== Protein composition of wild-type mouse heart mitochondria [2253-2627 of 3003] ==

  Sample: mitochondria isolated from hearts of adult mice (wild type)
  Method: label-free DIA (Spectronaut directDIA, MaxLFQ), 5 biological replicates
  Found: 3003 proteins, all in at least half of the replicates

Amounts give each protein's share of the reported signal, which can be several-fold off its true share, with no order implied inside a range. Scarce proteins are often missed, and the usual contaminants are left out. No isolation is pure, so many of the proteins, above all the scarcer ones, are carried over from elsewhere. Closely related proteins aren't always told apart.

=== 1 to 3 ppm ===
Abcc1 [O35379]: annotated in: cell membrane and basolateral cell membrane; Ap3b1 [Q9Z1T1]: annotated in: cytoplasmic vesicle and clathrin-coated vesicle membrane; Aplp2 [Q06335]: annotated in: cell membrane and nucleus; Atp5if1 [O35143]: annotated in: mitochondrion; Bzw1 [Q9CQC6]; Camk2g [Q923T9]: annotated in: sarcoplasmic reticulum membrane; Cndp2 [Q9D1A2]: annotated in: cytoplasm; Copg1 [Q9QZE5]: annotated in: cytoplasm and cytosol; Csnk1a1 [Q8BK63]: annotated in: cytoplasm and cytoskeleton; Ddx39b [Q9Z1N5]: annotated in: nucleus and cytoplasm; Dnajb6 [O54946]: annotated in: cytoplasm and perinuclear region.
Dtd1 [Q9DD18]: annotated in: nucleus and cytoplasm; Ecpas [Q6PDI5]: annotated in: endoplasmic reticulum and endosome; FAM120A [Q6A0A9]: annotated in: cytoplasm and cell membrane; Gns [Q8BFR4]: annotated in: lysosome; Homer1 [Q9Z2Y3]: annotated in: cytoplasm and postsynaptic density; Igfbp7 [Q61581]: annotated in: secreted; Isg15 [Q64339]: annotated in: cytoplasm and secreted; Jak1 [P52332]: annotated in: endomembrane system; Jam2 [Q9JI59]: annotated in: cell membrane and cell junction; Klhl40 [Q9D783]: annotated in: cytoplasm and myofibril; Map7d1 [A2AJI0]: annotated in: cytoplasm and cytoskeleton.
Mthfd2 [P18155]: annotated in: mitochondrion; Mybbp1a [Q7TPV4]: annotated in: nucleus and nucleolus; Ndufb6 [Q3UIU2]: annotated in: mitochondrion; Ngp [O08692]: annotated in: secreted and cytoplasmic granule; Nme4 [Q9WV84]: annotated in: mitochondrion; Pex6 [Q99LC9]: annotated in: cytoplasm and cytosol; Pgm3 [Q9CYR6]; Pigt [Q8BXQ2]: annotated in: endoplasmic reticulum; Plbd2 [Q3TCN2]: annotated in: lysosome; Plcb4 [Q91UZ1]; Prep [Q9QUR6]: annotated in: cytoplasm.
Pycr2 [Q922Q4]: annotated in: cytoplasm and mitochondrion; Rpl31 [P62900]: annotated in: cytoplasm; Scamp2 [Q9ERN0]: annotated in: Golgi and recycling endosome membrane; Slc44a2 [Q8BY89]: annotated in: cell membrane and mitochondrion; Srp72 [F8VQC1]; Srsf4 [Q8VE97]: annotated in: nucleus; Stk38 [Q91VJ4]: annotated in: nucleus and cytoplasm; Strn3 [Q9ERG2]: annotated in: cytoplasm and membrane; Tars1 [Q9D0R2]: annotated in: cytoplasm; Tcap [O70548]: annotated in: cytoplasm and myofibril; Tom1 [O88746]: annotated in: cytoplasm and endosome membrane.
Vps11 [Q91W86]: annotated in: late endosome membrane and lysosome.

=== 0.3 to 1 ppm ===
Aak1 [Q3UHJ0]: annotated in: cell membrane and membrane; Aarsd1 [Q3THG9]: annotated in: cytoplasm; Abca6 [Q8K441]: annotated in: Golgi; Abcc4 [E9Q236]: annotated in: basolateral cell membrane and apical cell membrane; Abi1 [Q8CBW3]: annotated in: cytoplasm and nucleus; Acsl4 [Q9QUJ7]: annotated in: mitochondrion and peroxisome; Acsl5 [Q8JZR0]: annotated in: mitochondrion and endoplasmic reticulum; Adcy6 [Q01341]: annotated in: cell membrane and cell projection; Adprh [P54923]; Aga [Q64191]: annotated in: lysosome; Agfg1 [Q8K2K6]: annotated in: nucleus and cytoplasmic vesicle; Aimp2 [Q8R010]: annotated in: cytoplasm and cytosol; Aip [O08915]: annotated in: cytoplasm; Akap12 [Q9WTQ5]: annotated in: cytoplasm and cytoskeleton; Akap6 [E9Q9K8]; Akt1 [P31750]: annotated in: cytoplasm and nucleus; Aldh16a1 [Q571I9]; Aldh3a1 [P47739]: annotated in: cytoplasm; Alox12 [P39655]: annotated in: cytoplasm and cytosol; Amt [Q8CFA2]: annotated in: mitochondrion; Ank3 [G5E8K5]: annotated in: cytoplasm and cytoskeleton; Ankhd1 [E9PUR0]; Antxr2 [Q6DFX2]: annotated in: membrane; Aph1a [Q8BVF7]: annotated in: endoplasmic reticulum and Golgi; Apip [Q9WVQ5]: annotated in: cytoplasm; App [P12023]: annotated in: cell membrane and membrane.
Arhgap18 [Q8K0Q5]: annotated in: cytoplasm; Arhgef12 [Q8R4H2]: annotated in: cytoplasm and membrane; Arhgef2 [Q60875]: annotated in: cytoplasm and cytoskeleton; Arsb [P50429]: annotated in: lysosome and cell surface; As3mt [Q91WU5]: annotated in: cytoplasm and cytosol; Ate1 [Q9Z2A5]: annotated in: nucleus and cytoplasm; Atp11a [P98197]: annotated in: cell membrane and early endosome; Atp2c1 [Q80XR2]: annotated in: Golgi; Atp5f1e [P56382]: annotated in: mitochondrion; Bmp10 [Q9R229]: annotated in: secreted; Bnip3l [Q9Z2F7]: annotated in: nucleus and endoplasmic reticulum; C6 [E9Q6D8]: annotated in: secreted and target cell membrane; C7 [D3YXF5]: annotated in: secreted and target cell membrane; Cad [B2RQC6]: annotated in: cytoplasm and nucleus; Camk1 [Q91YS8]: annotated in: cytoplasm and nucleus; Capg [P24452]: annotated in: nucleus and cytoplasm; Cars1 [Q9ER72]: annotated in: cytoplasm; Ccdc47 [Q9D024]: annotated in: endoplasmic reticulum and rough endoplasmic reticulum membrane; Ccn2 [P29268]: annotated in: secreted and extracellular space; Cd34 [Q64314]: annotated in: membrane; Cdc73 [Q8JZM7]: annotated in: nucleus; Cdk5 [P49615]: annotated in: nucleus and cytoplasm; Chid1 [Q922Q9]: annotated in: secreted and lysosome; Chkb [O55229]; Chp1 [P61022]: annotated in: nucleus and cytoplasm; Clic5 [Q8BXK9]: annotated in: Golgi and cytoplasm.
Cnot1 [Q6ZQ08]: annotated in: cytoplasm and p-body; Cnpy2 [Q9QXT0]: annotated in: endoplasmic reticulum; Cobll1 [Q3UMF0]; Col14a1 [Q80X19]: annotated in: secreted and extracellular space; Colgalt1 [Q8K297]: annotated in: endoplasmic reticulum; Cops4 [O88544]: annotated in: cytoplasm and nucleus; Cops5 [O35864]: annotated in: cytoplasm and cytosol; Coro1b [Q9WUM3]: annotated in: cytoplasm and cytoskeleton; Coro6 [Q920M5]; Cpe [Q00493]: annotated in: cytoplasmic vesicle and secretory vesicle; Cpn1 [Q9JJN5]: annotated in: secreted and extracellular space; Cps1 [Q8C196]: annotated in: mitochondrion and nucleus; Crk [Q64010]: annotated in: cytoplasm and cell membrane; Cryzl1 [Q921W4]: annotated in: early endosome; Csf1r [P09581]: annotated in: cell membrane; Csnk1g2/Csnk1g3 [Q8BVP5]: annotated in: cytoplasm and cell cortex; Cspg4 [Q8VHY0]: annotated in: cell membrane and apical cell membrane; Cttnbp2nl [Q99LJ0]: annotated in: cell projection and lamellipodium; Cul1 [Q9WTX6]; Cul4a [Q3TCH7]; Cul5 [Q9D5V5]: annotated in: nucleus; Cybc1 [Q3TYS2]: annotated in: endoplasmic reticulum; Cyfip2 [Q5SQX6]: annotated in: cytoplasm and nucleus; Dbnl [Q62418]: annotated in: cytoplasm and cytoskeleton; Ddx19a [Q61655]: annotated in: cytoplasm and nucleus; Ddx21 [Q9JIK5]: annotated in: nucleus and nucleolus.
Ddx39a [Q8VDW0]: annotated in: nucleus and cytoplasm; Dennd4c [A6H8H2]: annotated in: cytoplasmic vesicle membrane and cell membrane; Dhx9 [O70133]: annotated in: nucleus and nucleoplasm; Dnah10 [D3YYQ8]; Dnajc16 [Q80TN4]: annotated in: endoplasmic reticulum; Dock10 [Q8BZN6]: annotated in: nucleus and cytoplasm; Dock9 [Q8BIK4]: annotated in: endomembrane system; Dpp3 [Q99KK7]: annotated in: cytoplasm and cytosol; Dpp9 [Q8BVG4]: annotated in: cytoplasm and cytosol; Dst [Q91ZU6]: annotated in: cytoplasm and cytoskeleton; Dync1li2 [Q6PDL0]: annotated in: cytoplasm and cytoskeleton; Ehbp1l1 [Q99MS7]: annotated in: endosome and recycling endosome; Ehd3 [Q9QXY6]: annotated in: recycling endosome membrane and cell membrane; Eif2a [Q8BJW6]; Eif2b4 [Q61749]: annotated in: cytoplasm and cytosol; Eif2s3y [Q9Z0N2]; Eif4b [Q8BGD9]; Eif4g3 [Q80XI3]; Elp1 [Q7TT37]: annotated in: cytoplasm and nucleus; Emilin1 [Q99K41]: annotated in: secreted and extracellular space; Endod1 [Q8C522]: annotated in: secreted; Enpp1 [P06802]: annotated in: cell membrane and basolateral cell membrane; Enpp3 [Q6DYE8]: annotated in: cell membrane and apical cell membrane; Epn3 [Q91W69]: annotated in: cytoplasm and cell cortex; Ergic1 [Q9DC16]: annotated in: endoplasmic reticulum and Golgi; Ero1b [Q8R2E9]: annotated in: endoplasmic reticulum.
Esam [Q925F2]: annotated in: cell junction and adherens junction; Etfrf1 [Q91V16]: annotated in: mitochondrion; Exoc2 [Q9D4H1]: annotated in: midbody and midbody ring; F5 [O88783]: annotated in: secreted; Fam78a [Q8C552]; Filip1 [Q9CS72]: annotated in: cytoplasm and cytoskeleton; Fkbp10 [Q61576]: annotated in: endoplasmic reticulum; Fkbp9 [Q9Z247]: annotated in: endoplasmic reticulum; Flii [Q9JJ28]: annotated in: nucleus and cytoplasm; Fryl [F8VQ05]; Fubp1 [Q91WJ8]: annotated in: nucleus; G3bp1 [P97855]: annotated in: cytoplasm and cytosol; Gas6 [Q61592]: annotated in: secreted; Gclc [P97494]; Gcn1 [E9PVA8]: annotated in: cytoplasm; Gnl1 [P36916]; Golga4 [Q91VW5]: annotated in: cytoplasm and Golgi; Golm2 [Q6P2L7]: annotated in: membrane; Gpaa1 [Q9WTK3]: annotated in: endoplasmic reticulum; Gpc4 [P51655]: annotated in: cell membrane and secreted; Gramd4 [Q8CB44]: annotated in: mitochondrion and endoplasmic reticulum; Grk2 [Q99MK8]: annotated in: cytoplasm and cell membrane; Gtpbp1 [O08582]: annotated in: cytoplasm; Gulp1 [Q8K2A1]: annotated in: cytoplasm; H1-0 [P10922]: annotated in: nucleus and chromosome; Hdgfl2 [Q3UMU9]: annotated in: cytoplasm and nucleus.
Hectd1 [Q69ZR2]; Herc4 [Q6PAV2]: annotated in: cytoplasm and cytosol; Hip1 [Q8VD75]: annotated in: cytoplasm and nucleus; Hnrnpll [Q921F4]; Hprt1 [P00493]: annotated in: cytoplasm; Hsd17b12 [O70503]: annotated in: endoplasmic reticulum; Huwe1 [Q7TMY8]: annotated in: cytoplasm and nucleus; Idua [P48441]: annotated in: lysosome; Ifi204 [P0DOV2]: annotated in: nucleus and nucleolus; Igbp1 [Q61249]: annotated in: cytoplasm; Igf2r [Q07113]: annotated in: Golgi and endosome membrane; Il6st [Q00560]: annotated in: cell membrane; Ilf2 [Q9CXY6]: annotated in: nucleus and nucleolus; Ipo9 [Q91YE6]: annotated in: cytoplasm and nucleus; Itga9 [B8JK39]: annotated in: membrane; Itgam [P05555]: annotated in: cell membrane and membrane raft; Itgav [P43406]: annotated in: cell membrane and cell junction; Itpr1 [P11881]: annotated in: endoplasmic reticulum and cytoplasmic vesicle; Kct2 [Q8K201]: annotated in: membrane; Klc1 [O88447]: annotated in: cell projection and growth cone; Klkb1 [P26262]: annotated in: secreted; L3hypdh [Q9CXA2]; Lbr [Q3U9G9]: annotated in: nucleus and cytoplasm; Lemd2 [Q6DVA0]: annotated in: nucleus and cytoplasm; Lig3 [P97386]: annotated in: nucleus; Lima1 [Q9ERG0]: annotated in: cytoplasm and cell junction.
Lrrc47 [Q505F5]; Lrrc8a [Q80WG5]: annotated in: cell membrane and lysosome; Lrrfip1 [Q3UZ39]: annotated in: nucleus and cytoplasm; Ltbp1 [Q8CG19]: annotated in: secreted and extracellular space; Lyn [P25911]: annotated in: cell membrane and nucleus; Macf1 [Q9QXZ0]: annotated in: cytoplasm and cytoskeleton; Magt1 [Q9CQY5]: annotated in: cell membrane and endoplasmic reticulum; Man2a2 [Q8BRK9]: annotated in: Golgi; Man2b2 [O54782]: annotated in: secreted; Map1s [Q8C052]: annotated in: nucleus and cytoplasm; Mapk9 [Q9WTU6]: annotated in: cytoplasm and nucleus; Mapre2 [Q8R001]: annotated in: cytoplasm and cytoskeleton; Marcksl1 [P28667]: annotated in: cytoplasm and cytoskeleton; Mark2 [Q05512]: annotated in: cell membrane and lateral cell membrane; Mat2b [Q99LB6]; Mcm2 [P97310]: annotated in: nucleus and chromosome; Mecp2 [Q9Z2D6]: annotated in: nucleus; Mettl15 [Q9DCL4]: annotated in: mitochondrion; Mgrn1 [Q9D074]: annotated in: early endosome and cytoplasm; Mical1 [Q8VDP3]: annotated in: cytoplasm and cytoskeleton; Mrc2 [Q64449]: annotated in: membrane; Msi2 [Q920Q6]: annotated in: cytoplasm; Mtdh [Q80WJ7]: annotated in: endoplasmic reticulum and nucleus; Mtmr3 [Q8K296]: annotated in: cytoplasm and cytosol; Mtnap1 [Q6PIX9]: annotated in: mitochondrion; Mttp [O08601]: annotated in: endoplasmic reticulum and Golgi.
Mtus2 [Q3UHD3]: annotated in: cytoplasm and cytoskeleton; Mup20 [Q5FW60]: annotated in: secreted; Myo18b [E9PV66]; Mypn [Q5DTJ9]: annotated in: cytoplasm and nucleus; Naa15 [Q80UM3]: annotated in: cytoplasm and nucleus; Naa25 [Q8BWZ3]: annotated in: cytoplasm; Naa50 [Q6PGB6]: annotated in: cytoplasm and nucleus; Nbea [Q9EPN1]: annotated in: membrane and endomembrane system; Ncoa5 [Q91W39]: annotated in: nucleus; Ndufa4l2 [Q4FZG9]; Nherf1 [P70441]: annotated in: cytoplasm and apical cell membrane; Niban1 [Q3UW53]: annotated in: cytoplasm and membrane; Nid2 [O88322]: annotated in: secreted and extracellular space; Nos3 [P70313]: annotated in: membrane and caveola; Nsdhl [Q9R1J0]: annotated in: endoplasmic reticulum and lipid droplet; Nt5c1a [A3KFX0]: annotated in: cytoplasm; Nudt16 [Q6P3D0]: annotated in: nucleus and nucleolus; Numa1 [E9Q7G0]: annotated in: nucleus and nucleoplasm; Numb [Q9QZS3]: annotated in: cell membrane and endosome membrane; Obsl1 [D3YYU8]: annotated in: cytoplasm and perinuclear region; Ocrl [Q6NVF0]: annotated in: cytoplasmic vesicle and phagosome membrane; Osbpl1a [Q91XL9]: annotated in: late endosome; Osbpl9 [A2A8Z1]: annotated in: late endosome membrane and Golgi; Park7 [Q99LX0]: annotated in: cell membrane and cytoplasm; Parp12 [Q8BZ20]: annotated in: nucleus and Golgi; Pcdh7 [A0A0A6YY83].
Pcolce [Q61398]: annotated in: secreted; Pdcd6 [P12815]: annotated in: endoplasmic reticulum and cytoplasmic vesicle; Pepd [Q11136]; Pex1 [Q5BL07]: annotated in: cytoplasm and cytosol; Pex12 [Q8VC48]: annotated in: peroxisome; Pex14 [Q9R0A0]: annotated in: peroxisome; Phka1 [P18826]: annotated in: cell membrane; Phyhd1 [Q9DB26]; Pkn1 [P70268]: annotated in: cytoplasm and nucleus; Plcb3 [P51432]: annotated in: cytoplasm and membrane; Plxna1 [P70206]: annotated in: cell membrane; Pon3 [Q62087]: annotated in: secreted and extracellular space; Ppfibp1 [Q8C8U0]: annotated in: cytoplasm and cell cortex; Ppl [Q9R269]: annotated in: cell junction and desmosome; Ppm1l [Q8BHN0]: annotated in: membrane; Ppp1cb [P62141]: annotated in: cytoplasm and nucleus; Ppp5c [Q60676]: annotated in: nucleus and cytoplasm; Ppp6r3 [Q922D4]: annotated in: cytoplasm and nucleus; Prcp [Q7TMR0]: annotated in: lysosome; Prkab1 [Q9R078]; Prpf6 [Q91YR7]: annotated in: nucleus and nucleoplasm; Prpf8 [Q99PV0]: annotated in: nucleus; Ptprm [P28828]: annotated in: cell membrane; Rab3gap1 [Q80UJ7]: annotated in: cytoplasm and endoplasmic reticulum; Rab8b [P61028]: annotated in: cell membrane and cytoplasmic vesicle; Rasip1 [Q3U0S6]: annotated in: cytoplasm and perinuclear region.
Rbp1 [Q00915]: annotated in: cytoplasm and lipid droplet; Rcn3 [Q8BH97]: annotated in: endoplasmic reticulum; Ripor1 [Q68FE6]: annotated in: cytoplasm and Golgi; Rngtt [O55236]: annotated in: nucleus; RO60 [O08848]: annotated in: cytoplasm; Rpl23 [P62830]: annotated in: cytoplasm; Rps6ka3 [P18654]: annotated in: nucleus and cytoplasm; Rufy1 [Q8BIJ7]: annotated in: early endosome membrane; Sae1 [Q9R1T2]: annotated in: nucleus; Scfd1 [Q8BRF7]: annotated in: cytoplasm and endoplasmic reticulum; Sec31a [Q3UPL0]: annotated in: cytoplasm and cytoplasmic vesicle; Selenop [P70274]: annotated in: secreted; Septin10 [Q8C650]: annotated in: cytoplasm and cytoskeleton; Septin8 [Q8CHH9]: annotated in: cytoplasm and cytoskeleton; Serbp1 [Q9CY58]: annotated in: cytoplasm and nucleus; Serpina1e [Q00898]: annotated in: secreted; Sf3a1 [Q8K4Z5]: annotated in: nucleus; Sgce [O70258]: annotated in: cell membrane and sarcolemma; Sgpl1 [Q8R0X7]: annotated in: endoplasmic reticulum; Sh3kbp1 [Q8R550]: annotated in: cytoplasm and cytoskeleton; Shank3 [Q4ACU6]: annotated in: cytoplasm and synapse; Shmt1 [P50431]: annotated in: cytoplasm; Shoc2 [O88520]: annotated in: cytoplasm and nucleus; Slc12a2 [P55012]: annotated in: basolateral cell membrane; Slc12a4 [Q9JIS8]: annotated in: cell membrane; Slc14a1 [Q8VHL0]: annotated in: cell membrane and basolateral cell membrane.
Slc25a25 [A2ASZ8]: annotated in: mitochondrion; Slc25a39 [Q9D8K8]: annotated in: mitochondrion; Slc2a3 [P32037]: annotated in: cell membrane and perikaryon; Smc1a [Q9CU62]: annotated in: nucleus and chromosome; Smcr8 [Q3UMB5]: annotated in: cytoplasm and nucleus; Smtn [Q921U8]: annotated in: cytoplasm and cytoskeleton; Smyd5 [Q3TYX3]: annotated in: cytoplasm; Snap29 [Q9ERB0]: annotated in: cytoplasm and Golgi; Snrpa1 [P57784]: annotated in: nucleus; Snrpb/Snrpn [P27048]: annotated in: cytoplasm and cytosol; Snx27 [Q3UHD6]: annotated in: early endosome membrane and cytoplasm; Sod3 [O09164]: annotated in: secreted and extracellular space; Srm [Q64674]; Srp68 [Q8BMA6]: annotated in: cytoplasm and nucleus; Srpk2 [O54781]: annotated in: cytoplasm and nucleus; Srpra [Q9DBG7]: annotated in: endoplasmic reticulum; Srsf10 [Q9R0U0]: annotated in: nucleus; Stk10 [O55098]: annotated in: cell membrane; Strip2 [Q8C9H6]: annotated in: cytoplasm; Stxbp1 [O08599]: annotated in: cytoplasm and cytosol; Syne1 [Q6ZWR6]: annotated in: nucleus and cytoplasm; Taok1 [Q5F2E8]: annotated in: cytoplasm; Tapbp [Q9R233]: annotated in: endoplasmic reticulum; Tapt1 [Q4VBD2]: annotated in: cytoplasm and cytoskeleton; Tars3 [Q8BLY2]: annotated in: cytoplasm and nucleus; Tbc1d4 [Q8BYJ6]: annotated in: cytoplasm.
Tbc1d9b [Q5SVR0]: annotated in: membrane; Tbce [Q8CIV8]: annotated in: cytoplasm and cytoskeleton; Tbxas1 [P36423]: annotated in: endoplasmic reticulum; Thg1l [Q9CY52]: annotated in: cytoplasm and mitochondrion; Tmem106b [Q80X71]: annotated in: late endosome membrane and lysosome; Tmem168 [Q91VX9]: annotated in: nucleus; Tmem94 [Q7TSH8]: annotated in: endoplasmic reticulum; Tnni3k [Q5GIG6]: annotated in: nucleus and cytoplasm; Tnpo3 [Q6P2B1]: annotated in: nucleus and cytoplasm; Tpcn1 [Q9EQJ0]: annotated in: lysosome and endosome membrane; Tpd52 [Q62393]; Tpst1 [O70281]: annotated in: Golgi; Trim3 [Q9R1R2]: annotated in: cytoplasm and early endosome; Trim7 [Q923T7]: annotated in: nucleus and cytoplasm; Trip10 [Q8CJ53]: annotated in: cytoplasm and cytoskeleton; Ttc1 [Q91Z38]; Tubg1/Tubg2 [P83887]: annotated in: cytoplasm and cytoskeleton; Uap1 [Q91YN5]: annotated in: cytoplasm and cytosol; Uap1l1 [Q3TW96]; Uba2 [Q9Z1F9]: annotated in: cytoplasm and nucleus; Uba6 [Q8C7R4]; Ube3a [O08759]: annotated in: cytoplasm and nucleus; Ube4a [E9Q735]: annotated in: cytoplasm; Ubl4a [P21126]: annotated in: cytoplasm and cytosol; Uchl5 [Q9WUP7]: annotated in: cytoplasm and nucleus; Ufl1 [Q8CCJ3]: annotated in: endoplasmic reticulum and cytoplasm.
Ugdh [O70475]; Upk3b [Q80YF6]: annotated in: cell membrane; Uqcr10 [Q8R1I1]: annotated in: mitochondrion; Usp19 [Q3UJD6]: annotated in: endoplasmic reticulum; Usp4 [P35123]: annotated in: cytoplasm and nucleus; Utrn [E9Q6R7]; Vcam1 [P29533]: annotated in: cell membrane and secreted; Vps16 [Q920Q4]: annotated in: late endosome membrane and lysosome; Vps26c [O35075]: annotated in: endosome; Vps39 [Q8R5L3]: annotated in: cytoplasm and lysosome; Vps41 [Q5KU39]: annotated in: endosome membrane and late endosome membrane; Vps4b [P46467]: annotated in: late endosome membrane; Wasf2 [Q8BH43]: annotated in: cytoplasm and cytoskeleton; Washc4 [Q3UMB9]: annotated in: early endosome; Washc5 [Q8C2E7]: annotated in: cytoplasm and cytosol; Wdfy1 [E9Q4P1]: annotated in: early endosome; Wnk1 [P83741]: annotated in: cytoplasm and nucleus; Ythdf3 [Q8BYK6]: annotated in: cytoplasm and cytosol.